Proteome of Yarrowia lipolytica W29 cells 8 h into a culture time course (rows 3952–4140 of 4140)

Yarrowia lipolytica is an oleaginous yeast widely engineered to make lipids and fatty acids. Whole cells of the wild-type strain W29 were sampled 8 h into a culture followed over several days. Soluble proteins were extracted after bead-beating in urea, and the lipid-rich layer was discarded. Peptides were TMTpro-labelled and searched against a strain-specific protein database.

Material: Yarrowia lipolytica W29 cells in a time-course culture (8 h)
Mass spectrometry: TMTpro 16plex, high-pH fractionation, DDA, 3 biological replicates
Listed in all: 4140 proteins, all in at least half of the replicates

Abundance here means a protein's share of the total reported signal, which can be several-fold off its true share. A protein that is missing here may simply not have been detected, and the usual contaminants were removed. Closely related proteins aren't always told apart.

3952. YALI_ATCC20460_E013750.1, Note:Similar to SPAC4G8.08 Uncharacterized mitochondrial carrier C4G8.08 (Schizosaccharomyces pombe (strain 972 / ATCC 24843)); 7.8 ppm
3953. YALI_ATCC20460_B007770.2, Note:Protein of unknown function; 7.7 ppm, detected in 2 of 3
3954. YALI_ATCC20460_A006590.1, Note:Similar to mcl1 Minichromosome loss protein 1 (Schizosaccharomyces pombe (strain 972 / ATCC 24843)); 7.7 ppm, detected in 2 of 3
3955. YALI_ATCC20460_A003340.1, Note:Similar to atrR ABC-transporter-regulating transcription factor (Aspergillus oryzae (strain ATCC 42149 / RIB 40)); 7.7 ppm, detected in 2 of 3
3956. YALI_ATCC20460_C000680.1, Note:Similar to KRE6 Beta-glucan synthesis-associated protein KRE6 (Saccharomyces cerevisiae (strain ATCC 204508 / S288c)); 7.6 ppm
3957. YALI_ATCC20460_C008990.1, Note:Protein of unknown function; 7.6 ppm
3958. TFB2, Note:Similar to TFB2 General transcription and DNA repair factor IIH subunit TFB2 (Yarrowia lipolytica (strain CLIB 122 / E 150)); 7.6 ppm, detected in 2 of 3
3959. YALI_ATCC20460_F008140.1, Note:Similar to SUD1 Probable E3 ubiquitin ligase SUD1 (Arabidopsis thaliana); 7.5 ppm, detected in 2 of 3
3960. YALI_ATCC20460_B008630.1, Note:Similar to YBR241C Probable metabolite transport protein YBR241C (Saccharomyces cerevisiae (strain ATCC 204508 / S288c)); 7.5 ppm
3961. YALI_ATCC20460_E012800.1, Note:Similar to SPCC4G3.12c Uncharacterized RING finger protein C4G3.12c (Schizosaccharomyces pombe (strain 972 / ATCC 24843)); 7.5 ppm
3962. YALI_ATCC20460_D007640.1, Note:Similar to SEA4 SEH-associated protein 4 (Saccharomyces cerevisiae (strain ATCC 204508 / S288c)); 7.5 ppm, detected in 2 of 3
3963. YALI_ATCC20460_F006260.1, Note:Protein of unknown function; 7.5 ppm, detected in 2 of 3
3964. YALI_ATCC20460_A002490.1, Note:Protein of unknown function; 7.4 ppm, detected in 2 of 3
3965. YALI_ATCC20460_E004980.1, Note:Similar to 4CL1 4-coumarate-CoA ligase 1 (Narcissus pseudonarcissus); 7.4 ppm, detected in 2 of 3
3966. YALI_ATCC20460_E011140.1, Note:Similar to DG1060 Probable tyrosine-protein phosphatase DG1060 (Dictyostelium discoideum); 7.4 ppm, detected in 2 of 3
3967. YALI_ATCC20460_D009750.1, Note:Protein of unknown function; 7.4 ppm, detected in 2 of 3
3968. YALI_ATCC20460_D004180.1, Note:Protein of unknown function; 7.4 ppm, detected in 2 of 3
3969. YALI_ATCC20460_F010460.1, Note:Similar to TUL1 Transmembrane E3 ubiquitin-protein ligase 1 (Saccharomyces cerevisiae (strain ATCC 204508 / S288c)); 7.4 ppm
3970. YALI_ATCC20460_D008860.1, Note:Similar to Ash1l Histone-lysine N-methyltransferase ASH1L (Mus musculus); 7.4 ppm, detected in 2 of 3
3971. YALI_ATCC20460_B007250.1, Note:Similar to SUL2 Sulfate permease 2 (Saccharomyces cerevisiae (strain ATCC 204508 / S288c)); 7.3 ppm
3972. YALI_ATCC20460_B000780.1, Note:Similar to MTF1 Mitochondrial transcription factor 1 (Kluyveromyces lactis (strain ATCC 8585 / CBS 2359 / DSM 70799 / NBRC 1267 / NRRL Y-1140 / WM37)); 7.3 ppm
3973. YALI_ATCC20460_D008730.1, Note:Similar to spf31 J domain-containing protein spf31 (Schizosaccharomyces pombe (strain 972 / ATCC 24843)); 7.3 ppm, detected in 2 of 3
3974. YALI_ATCC20460_E002230.1, Note:Similar to apc2 Anaphase-promoting complex subunit 2 (Schizosaccharomyces pombe (strain 972 / ATCC 24843)); 7.3 ppm, detected in 2 of 3
3975. YALI_ATCC20460_D007910.1, Note:Protein of unknown function; 7.3 ppm, detected in 2 of 3
3976. YALI_ATCC20460_C008940.1, Note:Protein of unknown function; 7.2 ppm, detected in 2 of 3
3977. YALI_ATCC20460_E007010.1, Note:Similar to GAB1 GPI transamidase component GAB1 (Saccharomyces cerevisiae (strain ATCC 204508 / S288c)); 7.2 ppm, detected in 2 of 3
3978. DAD2, Note:Similar to DAD2 DASH complex subunit DAD2 (Yarrowia lipolytica (strain CLIB 122 / E 150)); 7.2 ppm
3979. YALI_ATCC20460_C000690.1, Note:Similar to SPAC57A7.05 Uncharacterized protein C57A7.05 (Schizosaccharomyces pombe (strain 972 / ATCC 24843)); 7.2 ppm
3980. YALI_ATCC20460_E013110.2, Note:Similar to MRM2 rRNA methyltransferase 2, mitochondrial (Saccharomyces cerevisiae (strain ATCC 204508 / S288c)); 7.1 ppm, detected in 2 of 3
3981. YALI_ATCC20460_B006130.1, Note:Similar to cut9 Anaphase-promoting complex subunit cut9 (Schizosaccharomyces pombe (strain 972 / ATCC 24843)); 7.1 ppm, detected in 2 of 3
3982. YALI_ATCC20460_F001460.1, Note:Similar to rcd1 Cell differentiation protein rcd1 (Schizosaccharomyces pombe (strain 972 / ATCC 24843)); 7.1 ppm, detected in 2 of 3
3983. YALI_ATCC20460_A000730.1, Note:Protein of unknown function; 7.1 ppm, detected in 2 of 3
3984. YALI_ATCC20460_E002720.1, Note:Similar to VPS62 Vacuolar protein sorting-associated protein 62 (Saccharomyces cerevisiae (strain ATCC 204508 / S288c)); 7.1 ppm
3985. YALI_ATCC20460_B008690.1, Note:Similar to YPR063C Uncharacterized protein YPR063C (Saccharomyces cerevisiae (strain ATCC 204508 / S288c)); 7.1 ppm, detected in 2 of 3
3986. YALI_ATCC20460_B003300.1, Note:Similar to RKM3 Ribosomal lysine N-methyltransferase 3 (Saccharomyces cerevisiae (strain ATCC 204508 / S288c)); 7 ppm, detected in 2 of 3
3987. YALI_ATCC20460_E002830.1, Note:Similar to CAB3 Coenzyme A biosynthesis protein 3 (Saccharomyces cerevisiae (strain ATCC 204508 / S288c)); 7 ppm, detected in 2 of 3
3988. YALI_ATCC20460_D007420.1, Note:Similar to MOD5 tRNA dimethylallyltransferase (Saccharomyces cerevisiae (strain ATCC 204508 / S288c)); 7 ppm
3989. YALI_ATCC20460_C003080.1, Note:Protein of unknown function; 7 ppm, detected in 2 of 3
3990. YALI_ATCC20460_E002050.1, Note:Protein of unknown function; 6.9 ppm
3991. YALI_ATCC20460_E005690.1, Note:Similar to bet4 Geranylgeranyl transferase type-2 subunit alpha (Schizosaccharomyces pombe (strain 972 / ATCC 24843)); 6.9 ppm
3992. YALI_ATCC20460_F010610.1, Note:Protein of unknown function; 6.9 ppm
3993. YALI_ATCC20460_B003250.1, Note:Similar to rad21 Cohesin subunit rad21 (Schizosaccharomyces pombe (strain 972 / ATCC 24843)); 6.9 ppm
3994. YALI_ATCC20460_E012070.1, Note:Similar to imp2 Septation protein imp2 (Schizosaccharomyces pombe (strain 972 / ATCC 24843)); 6.8 ppm, detected in 2 of 3
3995. YALI_ATCC20460_D008190.1, Note:Similar to MRX10 MIOREX complex component 10 (Saccharomyces cerevisiae (strain ATCC 204508 / S288c)); 6.8 ppm
3996. YALI_ATCC20460_B001720.1, Note:Similar to TED1 Protein TED1 (Saccharomyces cerevisiae (strain ATCC 204508 / S288c)); 6.8 ppm, detected in 2 of 3
3997. YALI_ATCC20460_D004160.1, Note:Similar to btb3 BTB/POZ domain-containing protein 3 (Schizosaccharomyces pombe (strain 972 / ATCC 24843)); 6.7 ppm, detected in 2 of 3
3998. YALI_ATCC20460_F008160.1, Note:Similar to MIP1 DNA polymerase gamma (Komagataella pastoris); 6.7 ppm, detected in 2 of 3
3999. YALI_ATCC20460_A001600.1, Note:Similar to ftrA High affinity iron permease ftrA (Aspergillus fumigatus (strain ATCC MYA-4609 / CBS 101355 / FGSC A1100 / Af293)); 6.7 ppm
4000. YALI_ATCC20460_E007900.1, Note:Similar to ISA1 Iron-sulfur assembly protein 1 (Saccharomyces cerevisiae (strain ATCC 204508 / S288c)); 6.7 ppm, detected in 2 of 3
4001. YALI_ATCC20460_F005550.1, Note:Similar to XPR6 Dibasic-processing endoprotease (Yarrowia lipolytica (strain CLIB 122 / E 150)); 6.7 ppm
4002. YALI_ATCC20460_A005560.1, Note:Similar to YALI0A18139g Uncharacterized protein YALI0A18139g (Yarrowia lipolytica (strain CLIB 122 / E 150)); 6.6 ppm, detected in 2 of 3
4003. YALI_ATCC20460_F013340.1, Note:Protein of unknown function; 6.6 ppm, detected in 2 of 3
4004. YALI_ATCC20460_F011540.1, Note:Similar to dbl4 E3 ubiquitin-protein ligase dbl4 (Schizosaccharomyces pombe (strain 972 / ATCC 24843)); 6.5 ppm, detected in 2 of 3
4005. YALI_ATCC20460_D008510.1, Note:Similar to CWC22 Pre-mRNA-splicing factor CWC22 (Yarrowia lipolytica (strain CLIB 122 / E 150)); 6.5 ppm, detected in 2 of 3
4006. YALI_ATCC20460_A003500.1, Note:Protein of unknown function; 6.5 ppm
4007. YALI_ATCC20460_C003800.1, Note:Protein of unknown function; 6.5 ppm
4008. YALI_ATCC20460_B004720.1, Note:Similar to SPCC320.08 Uncharacterized solute carrier family 35 member C320.08 (Schizosaccharomyces pombe (strain 972 / ATCC 24843)); 6.5 ppm, detected in 2 of 3
4009. YALI_ATCC20460_F010310.1, Note:Protein of unknown function; 6.5 ppm
4010. YALI_ATCC20460_F008900.1, Note:Protein of unknown function; 6.5 ppm
4011. YALI_ATCC20460_B001710.1, Note:Similar to MPDU1 Mannose-P-dolichol utilization defect 1 protein (Cricetulus griseus); 6.4 ppm
4012. YALI_ATCC20460_B001330.1, Note:Similar to DIC1 Mitochondrial dicarboxylate transporter (Candida glabrata (strain ATCC 2001 / BCRC 20586 / JCM 3761 / NBRC 0622 / NRRL Y-65 / CBS 138)); 6.4 ppm
4013. YALI_ATCC20460_C006970.1, Note:Similar to MSC2 Probable zinc transporter MSC2 (Saccharomyces cerevisiae (strain ATCC 204508 / S288c)); 6.4 ppm, detected in 2 of 3
4014. YALI_ATCC20460_D007180.1, Note:Protein of unknown function; 6.4 ppm
4015. YALI_ATCC20460_D005740.1, Note:Similar to LEU3 Regulatory protein LEU3 (Saccharomyces cerevisiae (strain ATCC 204508 / S288c)); 6.3 ppm, detected in 2 of 3
4016. YALI_ATCC20460_E009340.1, Note:Protein of unknown function; 6.3 ppm
4017. YALI_ATCC20460_B005170.1, Note:Similar to mkk2 Mitogen-activated protein kinase kinae mkk2 (Aspergillus fumigatus (strain CBS 144.89 / FGSC A1163 / CEA10)); 6.3 ppm, detected in 2 of 3
4018. YALI_ATCC20460_C005860.1, Note:Similar to DSS1 Exoribonuclease II, mitochondrial (Saccharomyces cerevisiae (strain ATCC 204508 / S288c)); 6.3 ppm, detected in 2 of 3
4019. YALI_ATCC20460_A005840.1, Note:Similar to SPBC29A3.03c LisH domain-containing protein C29A3.03c (Schizosaccharomyces pombe (strain 972 / ATCC 24843)); 6.2 ppm, detected in 2 of 3
4020. YALI_ATCC20460_B009160.1, Note:Similar to lsk1 CTD kinase subunit alpha (Schizosaccharomyces pombe (strain 972 / ATCC 24843)); 6.2 ppm, detected in 2 of 3
4021. YALI_ATCC20460_B005740.1, Note:Similar to MRE11 Double-strand break repair protein MRE11 (Chaetomium thermophilum (strain DSM 1495 / CBS 144.50 / IMI 039719)); 6.2 ppm, detected in 2 of 3
4022. PSF2, Note:Similar to PSF2 DNA replication complex GINS protein PSF2 (Yarrowia lipolytica (strain CLIB 122 / E 150)); 6.2 ppm
4023. YALI_ATCC20460_F004320.1, Note:Similar to TGL4 Triacylglycerol lipase 4 (Saccharomyces cerevisiae (strain ATCC 204508 / S288c)); 6.2 ppm, detected in 2 of 3
4024. YALI_ATCC20460_A000500.1, Note:Protein of unknown function; 6.1 ppm
4025. YALI_ATCC20460_F000620.1, Note:Similar to PPIE Peptidyl-prolyl cis-trans isomerase E (Bos taurus); 6.1 ppm
4026. YALI_ATCC20460_F006000.1, Note:Similar to MCH1 Probable transporter MCH1 (Gibberella zeae (strain ATCC MYA-4620 / CBS 123657 / FGSC 9075 / NRRL 31084 / PH-1)); 6 ppm, detected in 2 of 3
4027. YALI_ATCC20460_E001860.1; 5.9 ppm, detected in 2 of 3
4028. YALI_ATCC20460_F007190.1, Note:Similar to dnaJ Chaperone protein DnaJ (Thermoplasma volcanium (strain ATCC 51530 / DSM 4299 / JCM 9571 / NBRC 15438 / GSS1)); 5.9 ppm
4029. YALI_ATCC20460_C007730.1, Note:Similar to YALI0C20317g GPN-loop GTPase 3 (Yarrowia lipolytica (strain CLIB 122 / E 150)); 5.9 ppm
4030. YALI_ATCC20460_C002790.1, Note:Similar to PUB1 Nuclear and cytoplasmic polyadenylated RNA-binding protein PUB1 (Saccharomyces cerevisiae (strain ATCC 204508 / S288c)); 5.9 ppm, detected in 2 of 3
4031. YALI_ATCC20460_D008040.1, Note:Protein of unknown function; 5.9 ppm, detected in 2 of 3
4032. YALI_ATCC20460_E009730.1, Note:Similar to SHR3 Secretory component protein SHR3 (Saccharomyces cerevisiae (strain ATCC 204508 / S288c)); 5.9 ppm
4033. YALI_ATCC20460_C000490.1, Note:Protein of unknown function; 5.9 ppm
4034. YALI_ATCC20460_C001070.1, Note:Similar to nem1 Nuclear envelope morphology protein 1 (Schizosaccharomyces pombe (strain 972 / ATCC 24843)); 5.9 ppm
4035. YALI_ATCC20460_D009580.1, Note:Protein of unknown function; 5.9 ppm, detected in 2 of 3
4036. YALI_ATCC20460_D010380.1, Note:Similar to HMX1 Heme-binding protein HMX1 (Saccharomyces cerevisiae (strain ATCC 204508 / S288c)); 5.8 ppm, detected in 2 of 3
4037. YALI_ATCC20460_B008660.1, Note:Protein of unknown function; 5.8 ppm
4038. YALI_ATCC20460_B002910.1, Note:Similar to mid2 Septin ring organizing protein mid2 (Schizosaccharomyces pombe (strain 972 / ATCC 24843)); 5.8 ppm, detected in 2 of 3
4039. YALI_ATCC20460_A000740.1, Note:Protein of unknown function; 5.8 ppm, detected in 2 of 3
4040. YALI_ATCC20460_F009220.1, Note:Protein of unknown function; 5.8 ppm, detected in 2 of 3
4041. YALI_ATCC20460_C001740.1, Note:Protein of unknown function; 5.7 ppm
4042. YALI_ATCC20460_F011230.1, Note:Similar to YDL144C Uncharacterized protein YDL144C (Saccharomyces cerevisiae (strain ATCC 204508 / S288c)); 5.7 ppm, detected in 2 of 3
4043. YALI_ATCC20460_B005750.1, Note:Protein of unknown function; 5.7 ppm, detected in 2 of 3
4044. ATG17, Note:Similar to ATG17 Autophagy-related protein 17 (Yarrowia lipolytica (strain CLIB 122 / E 150)); 5.7 ppm, detected in 2 of 3
4045. YALI_ATCC20460_E006780.1, Note:Similar to YIA6 Mitochondrial nicotinamide adenine dinucleotide transporter 1 (Saccharomyces cerevisiae (strain ATCC 204508 / S288c)); 5.7 ppm, detected in 2 of 3
4046. YALI_ATCC20460_D000340.1, Note:Similar to dsc2 DSC E3 ubiquitin ligase complex subunit 2 (Schizosaccharomyces pombe (strain 972 / ATCC 24843)); 5.7 ppm
4047. YALI_ATCC20460_E014430.1, Note:Similar to SPAC6G10.03c Probable cardiolipin-specific deacylase 1, mitochondrial (Schizosaccharomyces pombe (strain 972 / ATCC 24843)); 5.7 ppm, detected in 2 of 3
4048. YALI_ATCC20460_A003760.1, Note:Similar to RPO41 DNA-directed RNA polymerase, mitochondrial (Saccharomyces cerevisiae (strain ATCC 204508 / S288c)); 5.7 ppm, detected in 2 of 3
4049. YALI_ATCC20460_E005660.1, Note:Similar to RFX1 Transcriptional regulator RFX1 (Candida albicans (strain SC5314 / ATCC MYA-2876)); 5.6 ppm, detected in 2 of 3
4050. YALI_ATCC20460_D008750.1, Note:Similar to preg Nuc-1 negative regulatory protein preg (Neurospora crassa (strain ATCC 24698 / 74-OR23-1A / CBS 708.71 / DSM 1257 / FGSC 987)); 5.6 ppm, detected in 2 of 3
4051. YALI_ATCC20460_E002200.1, Note:Protein of unknown function; 5.5 ppm
4052. YALI_ATCC20460_F012960.1, Note:Protein of unknown function; 5.5 ppm, detected in 2 of 3
4053. YALI_ATCC20460_D001320.1, Note:Similar to cdc22 Ribonucleoside-diphosphate reductase large chain (Schizosaccharomyces pombe (strain 972 / ATCC 24843)); 5.5 ppm, detected in 2 of 3
4054. YALI_ATCC20460_E012150.1, Note:Similar to APS3 Clathrin-associated protein AP-3 complex component APS3 (Candida albicans (strain SC5314 / ATCC MYA-2876)); 5.5 ppm, detected in 2 of 3
4055. YALI_ATCC20460_D000490.1, Note:Similar to VPS36 Vacuolar protein-sorting-associated protein 36 (Saccharomyces cerevisiae (strain ATCC 204508 / S288c)); 5.5 ppm, detected in 2 of 3
4056. EPL1, Note:Similar to EPL1 Enhancer of polycomb-like protein 1 (Yarrowia lipolytica (strain CLIB 122 / E 150)); 5.4 ppm, detected in 2 of 3
4057. YALI_ATCC20460_E004620.1, Note:Protein of unknown function; 5.4 ppm, detected in 2 of 3
4058. YALI_ATCC20460_E010430.1, Note:Protein of unknown function; 5.4 ppm, detected in 2 of 3
4059. YALI_ATCC20460_E008320.1, Note:Protein of unknown function; 5.4 ppm, detected in 2 of 3
4060. YALI_ATCC20460_E010000.1, Note:Protein of unknown function; 5.4 ppm, detected in 2 of 3
4061. YALI_ATCC20460_B006120.1, Note:Protein of unknown function; 5.4 ppm, detected in 2 of 3
4062. YALI_ATCC20460_B000410.1, Note:Similar to PWP2 Periodic tryptophan protein 2 (Saccharomyces cerevisiae (strain ATCC 204508 / S288c)); 5.3 ppm, detected in 2 of 3
4063. YALI_ATCC20460_D000380.1, Note:Similar to YBR096W Probable thioesterase YBR096W (Saccharomyces cerevisiae (strain ATCC 204508 / S288c)); 5.3 ppm, detected in 2 of 3
4064. YALI_ATCC20460_D005920.1, Note:Similar to SKN7 Transcription factor SKN7 (Saccharomyces cerevisiae (strain ATCC 204508 / S288c)); 5.3 ppm
4065. YALI_ATCC20460_C006840.1, Note:Similar to YCF1 Metal resistance protein YCF1 (Saccharomyces cerevisiae (strain ATCC 204508 / S288c)); 5.2 ppm, detected in 2 of 3
4066. YALI_ATCC20460_D004860.1, Note:Similar to UBC6 Ubiquitin-conjugating enzyme E2 6 (Candida glabrata (strain ATCC 2001 / BCRC 20586 / JCM 3761 / NBRC 0622 / NRRL Y-65 / CBS 138)); 5.2 ppm, detected in 2 of 3
4067. DPH1, Note:Similar to DPH1 2-(3-amino-3-carboxypropyl)histidine synthase subunit 1 (Yarrowia lipolytica (strain CLIB 122 / E 150)); 5.2 ppm
4068. YALI_ATCC20460_E007840.1, Note:Protein of unknown function; 5.2 ppm, detected in 2 of 3
4069. ATG22, Note:Similar to ATG22 Autophagy-related protein 22 (Yarrowia lipolytica (strain CLIB 122 / E 150)); 5.2 ppm
4070. YALI_ATCC20460_B005810.1, Note:Similar to YHR122W MIP18 family protein YHR122W (Saccharomyces cerevisiae (strain ATCC 204508 / S288c)); 5.1 ppm
4071. YALI_ATCC20460_C003960.1, Note:Protein of unknown function; 5.1 ppm, detected in 2 of 3
4072. YALI_ATCC20460_F008940.1, Note:Similar to ctk3 CTD kinase subunit gamma (Schizosaccharomyces pombe (strain 972 / ATCC 24843)); 5.1 ppm, detected in 2 of 3
4073. YALI_ATCC20460_F010820.1, Note:Similar to phoA Acid phosphatase (Aspergillus fumigatus (strain ATCC MYA-4609 / CBS 101355 / FGSC A1100 / Af293)); 5 ppm
4074. YALI_ATCC20460_E013510.1, Note:Similar to DGA1 Diacylglycerol O-acyltransferase 1 (Eremothecium gossypii (strain ATCC 10895 / CBS 109.51 / FGSC 9923 / NRRL Y-1056)); 5 ppm
4075. MED16, Note:Similar to SIN4 Mediator of RNA polymerase II transcription subunit 16 (Yarrowia lipolytica (strain CLIB 122 / E 150)); 5 ppm, detected in 2 of 3
4076. YALI_ATCC20460_C003760.1, Note:Similar to FKH2 Fork-head transcriptional regulator 2 (Candida albicans (strain SC5314 / ATCC MYA-2876)); 5 ppm, detected in 2 of 3
4077. SLT11, Note:Similar to SLT11 Pre-mRNA-splicing factor SLT11 (Yarrowia lipolytica (strain CLIB 122 / E 150)); 5 ppm
4078. YALI_ATCC20460_E013450.1, Note:Protein of unknown function; 4.9 ppm, detected in 2 of 3
4079. YALI_ATCC20460_F006340.1, Note:Similar to SUV3 ATP-dependent RNA helicase SUV3, mitochondrial (Saccharomyces cerevisiae (strain ATCC 204508 / S288c)); 4.8 ppm, detected in 2 of 3
4080. YALI_ATCC20460_E006330.1, Note:Similar to cch1 Calcium-channel protein cch1 (Schizosaccharomyces pombe (strain 972 / ATCC 24843)); 4.7 ppm, detected in 2 of 3
4081. YALI_ATCC20460_F012230.1, Note:Similar to tazE Trans-enoyl reductase tazE (Aspergillus terreus (strain NIH 2624 / FGSC A1156)); 4.7 ppm, detected in 2 of 3
4082. YALI_ATCC20460_E005330.1, Note:Similar to gefA Ras guanine nucleotide exchange factor A (Dictyostelium discoideum); 4.6 ppm
4083. YALI_ATCC20460_F005640.1, Note:Protein of unknown function; 4.4 ppm, detected in 2 of 3
4084. YALI_ATCC20460_F002850.1, Note:Similar to BUD23 18S rRNA (guanine(1575)-N(7))-methyltransferase (Saccharomyces cerevisiae (strain ATCC 204508 / S288c)); 4.4 ppm, detected in 2 of 3
4085. YALI_ATCC20460_B005310.1, Note:Similar to DCW1 Mannan endo-1,6-alpha-mannosidase DCW1 (Saccharomyces cerevisiae (strain ATCC 204508 / S288c)); 4.4 ppm, detected in 2 of 3
4086. YALI_ATCC20460_C004800.1, Note:Protein of unknown function; 4.4 ppm
4087. YALI_ATCC20460_E012690.1, Note:Protein of unknown function; 4.3 ppm, detected in 2 of 3
4088. YALI_ATCC20460_F004030.1, Note:Protein of unknown function; 4.3 ppm, detected in 2 of 3
4089. CEX1, Note:Similar to CEX1 Citrate exporter 1 (Yarrowia lipolytica (strain CLIB 122 / E 150)); 4.3 ppm, detected in 2 of 3
4090. YALI_ATCC20460_C005150.1, Note:Similar to klpA Kinesin-like protein klpA (Emericella nidulans (strain FGSC A4 / ATCC 38163 / CBS 112.46 / NRRL 194 / M139)); 4.3 ppm, detected in 2 of 3
4091. YALI_ATCC20460_C001460.1, Note:Protein of unknown function; 4.3 ppm
4092. YALI_ATCC20460_D007550.1, Note:Protein of unknown function; 4.1 ppm, detected in 2 of 3
4093. YALI_ATCC20460_F011120.1, Note:Similar to MSH6 DNA mismatch repair protein MSH6 (Saccharomyces cerevisiae (strain ATCC 204508 / S288c)); 4.1 ppm, detected in 2 of 3
4094. YALI_ATCC20460_F009430.1, Note:Protein of unknown function; 4.1 ppm, detected in 2 of 3
4095. YALI_ATCC20460_F006630.1, Note:Protein of unknown function; 4.1 ppm, detected in 2 of 3
4096. YALI_ATCC20460_B007270.1, Note:Similar to trf1 Telomeric DNA-binding factor trf1 (Schizosaccharomyces pombe (strain 972 / ATCC 24843)); 4.1 ppm
4097. YALI_ATCC20460_A003370.1, Note:Protein of unknown function; 4 ppm, detected in 2 of 3
4098. YALI_ATCC20460_F007250.1, Note:Protein of unknown function; 3.9 ppm, detected in 2 of 3
4099. YALI_ATCC20460_F002140.1, Note:Protein of unknown function; 3.9 ppm
4100. YALI_ATCC20460_C005670.1, Note:Similar to Dctn5 Dynactin subunit 5 (Mus musculus); 3.9 ppm, detected in 2 of 3
4101. POL2, Note:Similar to POL2 DNA polymerase epsilon catalytic subunit A (Yarrowia lipolytica (strain CLIB 122 / E 150)); 3.9 ppm, detected in 2 of 3
4102. YALI_ATCC20460_B009480.1, Note:Protein of unknown function; 3.8 ppm, detected in 2 of 3
4103. YALI_ATCC20460_F008840.1, Note:Similar to set11 Ribosomal lysine N-methyltransferase set11 (Schizosaccharomyces pombe (strain 972 / ATCC 24843)); 3.8 ppm, detected in 2 of 3
4104. SPC24, Note:Similar to SPC24 Probable kinetochore protein SPC24 (Yarrowia lipolytica (strain CLIB 122 / E 150)); 3.8 ppm, detected in 2 of 3
4105. YALI_ATCC20460_F012220.1, Note:Protein of unknown function; 3.7 ppm, detected in 2 of 3
4106. YALI_ATCC20460_A002540.1, Note:Similar to YNL234W Uncharacterized globin-like protein YNL234W (Saccharomyces cerevisiae (strain ATCC 204508 / S288c)); 3.7 ppm, detected in 2 of 3
4107. YALI_ATCC20460_B002700.1, Note:Protein of unknown function; 3.7 ppm, detected in 2 of 3
4108. YALI_ATCC20460_F008810.1, Note:Protein of unknown function; 3.6 ppm, detected in 2 of 3
4109. YALI_ATCC20460_F004750.1, Note:Similar to SQS1 Protein SQS1 (Yarrowia lipolytica (strain CLIB 122 / E 150)); 3.6 ppm, detected in 2 of 3
4110. CSN12, Note:Similar to CSN12 Protein CSN12 homolog (Yarrowia lipolytica (strain CLIB 122 / E 150)); 3.5 ppm, detected in 2 of 3
4111. YALI_ATCC20460_C006700.1, Note:Similar to frbJ 2-oxoglutarate-dependent dioxygenase frbJ (Dothideomycetidae sp. (strain 11243)); 3.5 ppm, detected in 2 of 3
4112. SOH1, Note:Similar to SOH1 Mediator of RNA polymerase II transcription subunit 31 (Yarrowia lipolytica (strain CLIB 122 / E 150)); 3.5 ppm, detected in 2 of 3
4113. YALI_ATCC20460_F006210.1, Note:Similar to ORC3 Origin recognition complex subunit 3 (Saccharomyces cerevisiae (strain ATCC 204508 / S288c)); 3.4 ppm, detected in 2 of 3
4114. YALI_ATCC20460_E002020.1, Note:Similar to DODA 4,5-DOPA dioxygenase extradiol (Beta vulgaris); 3.4 ppm, detected in 2 of 3
4115. YALI_ATCC20460_C000610.1, Note:Protein of unknown function; 3.4 ppm, detected in 2 of 3
4116. YALI_ATCC20460_E003050.1, Note:Similar to MTM1 Mitochondrial carrier protein MTM1 (Saccharomyces cerevisiae (strain ATCC 204508 / S288c)); 3.3 ppm, detected in 2 of 3
4117. YALI_ATCC20460_C002610.1, Note:Protein of unknown function; 3.3 ppm, detected in 2 of 3
4118. YALI_ATCC20460_E012770.1, Note:Protein of unknown function; 3.3 ppm, detected in 2 of 3
4119. YALI_ATCC20460_E002320.1, Note:Similar to GLU1 Glucoamylase GLU1 (Saccharomycopsis fibuligera); 3.2 ppm, detected in 2 of 3
4120. YALI_ATCC20460_C008830.1, Note:Similar to EPHX2 Bifunctional epoxide hydrolase 2 (Sus scrofa); 3.2 ppm, detected in 2 of 3
4121. YALI_ATCC20460_C006400.1, Note:Similar to rhp26 DNA repair protein rhp26 (Schizosaccharomyces pombe (strain 972 / ATCC 24843)); 3.2 ppm
4122. YALI_ATCC20460_C003550.1, Note:Similar to TBCD Tubulin-specific chaperone D (Bos taurus); 3.1 ppm, detected in 2 of 3
4123. YALI_ATCC20460_B006780.1, Note:Protein of unknown function; 3.1 ppm, detected in 2 of 3
4124. YALI_ATCC20460_B005400.1, Note:Similar to B13O8.080 Mitochondrial import protein 1 (Neurospora crassa (strain ATCC 24698 / 74-OR23-1A / CBS 708.71 / DSM 1257 / FGSC 987)); 3.1 ppm
4125. YALI_ATCC20460_D009250.1, Note:Protein of unknown function; 3 ppm, detected in 2 of 3
4126. YALI_ATCC20460_F012430.1, Note:Protein of unknown function; 3 ppm, detected in 2 of 3
4127. YALI_ATCC20460_D008000.1, Note:Similar to LPE10 Mitochondrial inner membrane magnesium transporter LPE10 (Yarrowia lipolytica (strain CLIB 122 / E 150)); 2.9 ppm, detected in 2 of 3
4128. YALI_ATCC20460_F008240.1, Note:Protein of unknown function; 2.8 ppm, detected in 2 of 3
4129. YALI_ATCC20460_E005480.1, Note:Similar to ubp10 Probable mRNA-splicing protein ubp10 (Schizosaccharomyces pombe (strain 972 / ATCC 24843)); 2.8 ppm, detected in 2 of 3
4130. YALI_ATCC20460_D000680.1, Note:Similar to SPS19 Peroxisomal 2,4-dienoyl-CoA reductase SPS19 [(3E)-enoyl-CoA-producing] (Saccharomyces cerevisiae (strain ATCC 204508 / S288c)); 2.7 ppm, detected in 2 of 3
4131. YALI_ATCC20460_D000910.1, Note:Protein of unknown function; 2.7 ppm
4132. YALI_ATCC20460_A001480.1, Note:Protein of unknown function; 2.7 ppm, detected in 2 of 3
4133. YALI_ATCC20460_D005180.1, Note:Similar to SRF1 Regulator of phospholipase D SRF1 (Saccharomyces cerevisiae (strain ATCC 204508 / S288c)); 2.5 ppm, detected in 2 of 3
4134. YALI_ATCC20460_E009050.1, Note:Protein of unknown function; 2.4 ppm, detected in 2 of 3
4135. YALI_ATCC20460_E013950.1, Note:Similar to VPS15 Putative serine/threonine-protein kinase VPS15 (Komagataella pastoris); 2.3 ppm, detected in 2 of 3
4136. YALI_ATCC20460_B000380.1, Note:Protein of unknown function; 2.3 ppm, detected in 2 of 3
4137. YALI_ATCC20460_A001740.1, Note:Similar to SPAC22H10.04 Putative serine/threonine-protein phosphatase C22H10.04 (Schizosaccharomyces pombe (strain 972 / ATCC 24843)); 2.2 ppm, detected in 2 of 3
4138. YALI_ATCC20460_D003690.1, Note:Protein of unknown function; 2.2 ppm, detected in 2 of 3
4139. ESA1, Note:Similar to ESA1 Histone acetyltransferase ESA1 (Yarrowia lipolytica (strain CLIB 122 / E 150)); 1.6 ppm, detected in 2 of 3
4140. YALI_ATCC20460_F001890.1, Note:Protein of unknown function; 1.1 ppm, detected in 2 of 3